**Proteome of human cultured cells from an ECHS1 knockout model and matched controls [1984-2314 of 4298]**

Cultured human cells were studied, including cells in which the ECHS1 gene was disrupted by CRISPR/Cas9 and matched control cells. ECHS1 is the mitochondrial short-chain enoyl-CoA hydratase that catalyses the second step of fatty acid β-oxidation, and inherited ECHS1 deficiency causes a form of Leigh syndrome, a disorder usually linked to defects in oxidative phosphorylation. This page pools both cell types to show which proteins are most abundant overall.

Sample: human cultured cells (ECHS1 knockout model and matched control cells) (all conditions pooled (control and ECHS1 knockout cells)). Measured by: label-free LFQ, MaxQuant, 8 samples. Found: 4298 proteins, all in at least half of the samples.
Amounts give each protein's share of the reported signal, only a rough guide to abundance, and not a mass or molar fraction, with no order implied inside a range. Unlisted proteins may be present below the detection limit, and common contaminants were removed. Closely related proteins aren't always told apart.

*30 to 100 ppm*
Gene,Description
AASS,"Alpha-aminoadipic semialdehyde synthase, mitochondrial"
ABHD11,sn-1-specific diacylglycerol lipase ABHD11
ACOT9,"Acyl-coenzyme A thioesterase 9, mitochondrial"
ACOX3,Peroxisomal acyl-coenzyme A oxidase 3
ACP1,Low molecular weight phosphotyrosine protein phosphatase
ACSF2,"Medium-chain acyl-CoA ligase ACSF2, mitochondrial"
ACSS1,"Acetyl-coenzyme A synthetase 2-like, mitochondrial"
ACSS3,"Acyl-CoA synthetase short-chain family member 3, mitochondrial"
ACTR1B,Beta-centractin
ACYP1,Acylphosphatase-1
ADAM9,Disintegrin and metalloproteinase domain-containing protein 9
ADGRE5,Adhesion G protein-coupled receptor E5
AHNAK2,Protein AHNAK2
ALDH4A1,"Delta-1-pyrroline-5-carboxylate dehydrogenase, mitochondrial"
ALDH5A1,"Succinate-semialdehyde dehydrogenase, mitochondrial"
ALG8,"Dolichyl pyrophosphate Glc1Man9GlcNAc2 alpha-1,3-glucosyltransferase"
ANO10,Anoctamin-10
ANO6,Anoctamin-6
ANP32E,Acidic leucine-rich nuclear phosphoprotein 32 family member E
ANTXR2,Anthrax toxin receptor 2
AP1B1,AP-1 complex subunit beta-1
AP1G1,AP-1 complex subunit gamma-1
AP1M1,AP-1 complex subunit mu-1
AP2S1,AP-2 complex subunit sigma
APLP2,Amyloid beta precursor like protein 2
APP,Amyloid-beta precursor protein
ARL15,ADP-ribosylation factor-like protein 15
ARMC1,Armadillo repeat-containing protein 1
ARMCX1,Armadillo repeat-containing X-linked protein 1
ARPC5L,Actin-related protein 2/3 complex subunit 5-like protein
ATP2C1,Calcium-transporting ATPase type 2C member 1
ATP6V0A1,V-type proton ATPase 116 kDa subunit a 1
ATP6V0D1,V-type proton ATPase subunit d 1
ATP6V1C1,V-type proton ATPase subunit C 1
ATPAF2,ATP synthase mitochondrial F1 complex assembly factor 2
AXL,Tyrosine-protein kinase receptor UFO
B4GAT1,"Beta-1,4-glucuronyltransferase 1"
BAZ2A,Bromodomain adjacent to zinc finger domain protein 2A
BCKDHB,"2-oxoisovalerate dehydrogenase subunit beta, mitochondrial"
BCL2L13,Bcl-2-like protein 13
BLVRA,Biliverdin reductase A
BTN2A1,Butyrophilin subfamily 2 member A1
BZW1,eIF5-mimic protein 2
C1GALT1C1,C1GALT1-specific chaperone 1
C8orf82,UPF0598 protein C8orf82
CAMK2D,Calcium/calmodulin-dependent protein kinase type II subunit delta
CAPZA2,F-actin-capping protein subunit alpha-2
CARS1,"Cysteine--tRNA ligase, cytoplasmic"
CAST,Calpastatin
CCDC50,Coiled-coil domain-containing protein 50
CCN2,CCN family member 2
CCNB1,G2/mitotic-specific cyclin-B1
CD82,CD82 antigen
CDH11,Cadherin-11
CDIPT,CDP-diacylglycerol--inositol 3-phosphatidyltransferase
CEBPZ,CCAAT/enhancer-binding protein zeta
CHAMP1,Chromosome alignment-maintaining phosphoprotein 1
CHCHD5,Coiled-coil-helix-coiled-coil-helix domain-containing protein 5
CHID1,Chitinase domain-containing protein 1
CHLSN,Protein cholesin
CLDN11,Claudin-11
CLINT1,Clathrin interactor 1
CMSS1,Protein CMSS1
COL6A1,Collagen alpha-1(VI) chain
COL6A2,Collagen alpha-2(VI) chain
COPB1,Coatomer subunit beta
COPB2,Coatomer subunit beta'
COPG1,Coatomer subunit gamma-1
COQ5,"2-methoxy-6-polyprenyl-1,4-benzoquinol methylase, mitochondrial"
CPSF7,Cleavage and polyadenylation specificity factor subunit 7
CSK,Tyrosine-protein kinase CSK
CSTF2,Cleavage stimulation factor subunit 2
CSTF3,Cleavage stimulation factor subunit 3
CTBP1,C-terminal-binding protein 1
CTHRC1,Collagen triple helix repeat-containing protein 1
CYP2S1,Cytochrome P450 2S1
DCAF13,DDB1- and CUL4-associated factor 13
DDX10,Probable ATP-dependent RNA helicase DDX10
DDX19A/DDX19B,ATP-dependent RNA helicase DDX19A
DGAT1,Diacylglycerol O-acyltransferase 1
DGUOK,"Deoxyguanosine kinase, mitochondrial"
DIMT1,Dimethyladenosine transferase
DLGAP5,Disks large-associated protein 5
DNAJB1,DnaJ homolog subfamily B member 1
DNAJC13,DnaJ homolog subfamily C member 13
DNAJC2,DnaJ homolog subfamily C member 2
EARS2,"Nondiscriminating glutamyl-tRNA synthetase EARS2, mitochondrial"
ECHDC1,Ethylmalonyl-CoA decarboxylase
ELAC2,Zinc phosphodiesterase ELAC protein 2
ELMOD2,ELMO domain-containing protein 2
EP400,E1A-binding protein p400
EPHB2,Ephrin type-B receptor 2
ERAP1,Endoplasmic reticulum aminopeptidase 1
ERGIC3,Endoplasmic reticulum-Golgi intermediate compartment protein 3
ESM1,Endothelial cell-specific molecule 1
ESYT2,Extended synaptotagmin-2
EVA1A,Protein eva-1 homolog A
EXD2,Exonuclease 3'-5' domain-containing protein 2
EXOSC6,Exosome complex component MTR3
F11R,Junctional adhesion molecule A
FADS1,Acyl-CoA (8-3)-desaturase
FAHD2B,"Oxaloacetate tautomerase FAHD2B, mitochondrial"
FAM241A,Uncharacterized protein FAM241A
FDX1,"Adrenodoxin, mitochondrial"
FHOD1,FH1/FH2 domain-containing protein 1
FLOT1,Flotillin-1
FMNL2,Formin-like protein 2
FOXJ3,Forkhead box protein J3
GAA,Lysosomal alpha-glucosidase
GABARAPL2,Gamma-aminobutyric acid receptor-associated protein-like 2
GALNT7,N-acetylgalactosaminyltransferase 7
GATB,"Glutamyl-tRNA(Gln) amidotransferase subunit B, mitochondrial"
GCAT,"2-amino-3-ketobutyrate coenzyme A ligase, mitochondrial"
GFPT1,Glutamine--fructose-6-phosphate aminotransferase [isomerizing] 1
GIPC1,PDZ domain-containing protein GIPC1
GLB1,Beta-galactosidase
GLIPR2,Golgi-associated plant pathogenesis-related protein 1
GLRX3,Glutaredoxin-3
GOLGA5,Golgin subfamily A member 5
GOLGA7,Golgin subfamily A member 7
GPAT3,Glycerol-3-phosphate acyltransferase 3
GPT2,Alanine aminotransferase 2
GPX1,Glutathione peroxidase 1
GSS,Glutathione synthetase
GTPBP10,GTP-binding protein 10
H1-1,Histone H1.1
HGS,Hepatocyte growth factor-regulated tyrosine kinase substrate
HMGN1,Non-histone chromosomal protein HMG-14
HSDL1,Inactive hydroxysteroid dehydrogenase-like protein 1
IK,Protein Red
IRF2BP2,Interferon regulatory factor 2-binding protein 2
IRF2BPL,Probable E3 ubiquitin-protein ligase IRF2BPL
ISCA2,"Iron-sulfur cluster assembly 2 homolog, mitochondrial"
ISCU,Iron-sulfur cluster assembly enzyme ISCU
ITGA1,Integrin alpha-1
ITPA,Inosine triphosphate pyrophosphatase
ITPRIPL2,"Inositol 1,4,5-trisphosphate receptor-interacting protein-like 2"
JUNB,Transcription factor JunB
KIF23,Kinesin-like protein KIF23
LAMB3,Laminin subunit beta-3
LETMD1,LETM1 domain-containing protein 1
LGALS8,Galectin-8
LIMS1,LIM and senescent cell antigen-like-containing domain protein 1
LPCAT3,Lysophospholipid acyltransferase 5
LRPAP1,Alpha-2-macroglobulin receptor-associated protein
LRRC8A,Volume-regulated anion channel subunit LRRC8A
LRRFIP1,Leucine-rich repeat flightless-interacting protein 1
LSM2,U6 snRNA-associated Sm-like protein LSm2
LTN1,E3 ubiquitin-protein ligase listerin
LYPLA2,Acyl-protein thioesterase 2
LYPLAL1,Lysophospholipase-like protein 1
LYRM4,LYR motif-containing protein 4
MAFK,Transcription factor MafK
MALSU1,Mitochondrial assembly of ribosomal large subunit protein 1
MAN1A2,"Mannosyl-oligosaccharide 1,2-alpha-mannosidase IB"
MAX,Protein max
MBD3,Methyl-CpG-binding domain protein 3
MCM4,DNA replication licensing factor MCM4
MCM7,DNA replication licensing factor MCM7
MEAK7,MTOR-associated protein MEAK7
MLF2,Myeloid leukemia factor 2
MMAA,"Methylmalonic aciduria type A protein, mitochondrial"
MMAB,Corrinoid adenosyltransferase MMAB
MME,Neprilysin
MMUT,"Methylmalonyl-CoA mutase, mitochondrial"
MOB1A/MOB1B,MOB kinase activator 1A
MOV10,Helicase MOV-10
MPHOSPH10,U3 small nucleolar ribonucleoprotein protein MPP10
MPRIP,Myosin phosphatase Rho-interacting protein
MRPL34,Large ribosomal subunit protein bL34m
MRPL35,Large ribosomal subunit protein bL35m
MRPL42,Large ribosomal subunit protein mL42
MRPL51,Large ribosomal subunit protein mL51
MRPS12,Small ribosomal subunit protein uS12m
MRPS24,Small ribosomal subunit protein uS3m
MRPS33,Small ribosomal subunit protein mS33
MT-ND2,NADH-ubiquinone oxidoreductase chain 2
MTIF2,"Translation initiation factor IF-2, mitochondrial"
NAA15,"N-alpha-acetyltransferase 15, NatA auxiliary subunit"
NASP,Nuclear autoantigenic sperm protein
NCAPD2,Condensin complex subunit 1
NCBP1,Nuclear cap-binding protein subunit 1
NDUFB8,"NADH dehydrogenase [ubiquinone] 1 beta subcomplex subunit 8, mitochondrial"
NECTIN3,Nectin-3
NFKB1,Nuclear factor NF-kappa-B p105 subunit
NFU1,"NFU1 iron-sulfur cluster scaffold homolog, mitochondrial"
NFXL1,NF-X1-type zinc finger protein NFXL1
NHERF2,Na(+)/H(+) exchange regulatory cofactor NHE-RF2
NHP2,H/ACA ribonucleoprotein complex subunit 2
NIBAN1,Protein Niban 1
NIFK,MKI67 FHA domain-interacting nucleolar phosphoprotein
NIP7,60S ribosome subunit biogenesis protein NIP7 homolog
NIPSNAP3A,Protein NipSnap homolog 3A
NMD3,60S ribosomal export protein NMD3
NOC2L,Nucleolar complex protein 2 homolog
NOC3L,Nucleolar complex protein 3 homolog
NOL11,Nucleolar protein 11
NOL6,Nucleolar protein 6
NPEPPS,Puromycin-sensitive aminopeptidase
NRP1,Neuropilin-1
NUDT1,Oxidized purine nucleoside triphosphate hydrolase
NUDT5,ADP-sugar pyrophosphatase
NUDT9,"ADP-ribose pyrophosphatase, mitochondrial"
NUP107,Nuclear pore complex protein Nup107
NUP153,Nuclear pore complex protein Nup153
NUP85,Nuclear pore complex protein Nup85
OCLN,Occludin
ODR4,Protein odr-4 homolog
OPA3,Optic atrophy 3 protein
OSGEPL1,"tRNA N6-adenosine threonylcarbamoyltransferase, mitochondrial"
PACSIN2,Protein kinase C and casein kinase substrate in neurons protein 2
PBRM1,Protein polybromo-1
PCNA,Proliferating cell nuclear antigen
PDCD11,Protein RRP5 homolog
PDCD6,Programmed cell death protein 6
PDLIM4,PDZ and LIM domain protein 4
PDLIM5,PDZ and LIM domain protein 5
PES1,Pescadillo homolog
PEX11B,Peroxisomal membrane protein 11B
PGM1,Phosphoglucomutase-1
PHF6,PHD finger protein 6
PHIP,PH-interacting protein
PLD3,5'-3' exonuclease PLD3
PLXNA2,Plexin-A2
POGLUT3,Protein O-glucosyltransferase 3
POLR1G,DNA-directed RNA polymerase I subunit RPA34
POLR2E,"DNA-directed RNA polymerases I, II, and III subunit RPABC1"
PON2,Serum paraoxonase/arylesterase 2
PPIH,Peptidyl-prolyl cis-trans isomerase H
PPOX,Protoporphyrinogen oxidase
PRP4K,Serine/threonine-protein kinase PRP4 homolog
PSMC5,26S proteasome regulatory subunit 8
PSMD11,26S proteasome non-ATPase regulatory subunit 11
PSMD12,26S proteasome non-ATPase regulatory subunit 12
PSMD3,26S proteasome non-ATPase regulatory subunit 3
PSME2,Proteasome activator complex subunit 2
PSPH,Phosphoserine phosphatase
PTGES,Prostaglandin E synthase
PTPN2,Tyrosine-protein phosphatase non-receptor type 2
RAB11A,Ras-related protein Rab-11A
RAB5B,Ras-related protein Rab-5B
RAB6B,Ras-related protein Rab-6B
RAD50,DNA repair protein RAD50
RAVER1,Ribonucleoprotein PTB-binding 1
RBMS1,"RNA-binding motif, single-stranded-interacting protein 1"
RBPJ,Recombining binding protein suppressor of hairless
RBX1,E3 ubiquitin-protein ligase RBX1
RCOR1,REST corepressor 1
RDH13,Retinol dehydrogenase 13
RFC3,Replication factor C subunit 3
RHOB,Rho-related GTP-binding protein RhoB
RHOT1,Mitochondrial Rho GTPase 1
RNF40,E3 ubiquitin-protein ligase BRE1B
RPF2,Ribosome production factor 2 homolog
RPIA,Ribose-5-phosphate isomerase
RRM1,Ribonucleoside-diphosphate reductase large subunit
RRP7A,Ribosomal RNA-processing protein 7 homolog A
RRP9,U3 small nucleolar RNA-interacting protein 2
RTN1,Reticulon-1
SCAMP3,Secretory carrier-associated membrane protein 3
SCO2,"Protein SCO2 homolog, mitochondrial"
SEC31A,Protein transport protein Sec31A
SIN3A,Paired amphipathic helix protein Sin3a
SLC25A29,Mitochondrial basic amino acids transporter
SLC30A7,Zinc transporter 7
SLC35F2,Solute carrier family 35 member F2
SLC35F6,Solute carrier family 35 member F6
SLC5A6,Sodium-dependent multivitamin transporter
SMAD4,Mothers against decapentaplegic homolog 4
SMARCE1,SWI/SNF-related matrix-associated actin-dependent regulator of chromatin subfamily E member 1
SMC6,Structural maintenance of chromosomes protein 6
SNTB2,Beta-2-syntrophin
SNX12,Sorting nexin-12
SNX2,Sorting nexin-2
SNX6,Sorting nexin-6
SPARC,SPARC
SRCAP,Helicase SRCAP
SRI,Sorcin
SRP68,Signal recognition particle subunit SRP68
SRSF6,Serine/arginine-rich splicing factor 6
ST13/ST13P4/ST13P5,Hsc70-interacting protein
STAG2,Cohesin subunit SA-2
STX5,Syntaxin-5
STX7,Syntaxin-7
STXBP1,Syntaxin-binding protein 1
STXBP3,Syntaxin-binding protein 3
SUMO1/SUMO1P1,Small ubiquitin-related modifier 1
SUPT5H,Transcription elongation factor SPT5
TEFM,"Transcription elongation factor, mitochondrial"
TEX264,Testis-expressed protein 264
TFPI,Tissue factor pathway inhibitor
TIMM10,Mitochondrial import inner membrane translocase subunit Tim10
TM9SF1,Transmembrane 9 superfamily member 1
TMEM209,Transmembrane protein 209
TMEM230,Transmembrane protein 230
TMEM30A,Cell cycle control protein 50A
TMEM65,Transmembrane protein 65
TMEM9,Proton-transporting V-type ATPase complex assembly regulator TMEM9
TMOD3,Tropomodulin-3
TNFRSF10A,Tumor necrosis factor receptor superfamily member 10A
TOR1AIP2,Torsin-1A-interacting protein 2
TRIP13,Pachytene checkpoint protein 2 homolog
TRMT112,Multifunctional methyltransferase subunit TRM112-like protein
TRMT5,tRNA (guanine(37)-N(1))-methyltransferase
TSN,Translin
TUBG1/TUBG2,Tubulin gamma-1 chain
TUBGCP3,Gamma-tubulin complex component 3
TXNL1,Thioredoxin-like protein 1
TXNRD2,"Thioredoxin reductase 2, mitochondrial"
TYMS,Thymidylate synthase
U2SURP,U2 snRNP-associated SURP motif-containing protein
UAP1,UDP-N-acetylhexosamine pyrophosphorylase
UBA1,Ubiquitin-like modifier-activating enzyme 1
UBE2G2,Ubiquitin-conjugating enzyme E2 G2
UBE2K,Ubiquitin-conjugating enzyme E2 K
UCHL5,Ubiquitin carboxyl-terminal hydrolase isozyme L5
UFD1,Ubiquitin recognition factor in ER-associated degradation protein 1
UHRF1,E3 ubiquitin-protein ligase UHRF1
USP39,Ubiquitin carboxyl-terminal hydrolase 39
UTP14A,U3 small nucleolar RNA-associated protein 14 homolog A
UTP15,U3 small nucleolar RNA-associated protein 15 homolog
VPS29,Vacuolar protein sorting-associated protein 29
WARS2,"Tryptophan--tRNA ligase, mitochondrial"
WDHD1,WD repeat and HMG-box DNA-binding protein 1
WDR12,Ribosome biogenesis protein WDR12
XRN2,5'-3' exoribonuclease 2
YIPF4,Protein YIPF4
YY1,Transcriptional repressor protein YY1
ZC3H15,Zinc finger CCCH domain-containing protein 15
ZNF638,Zinc finger protein 638
ZW10,Centromere/kinetochore protein zw10 homolog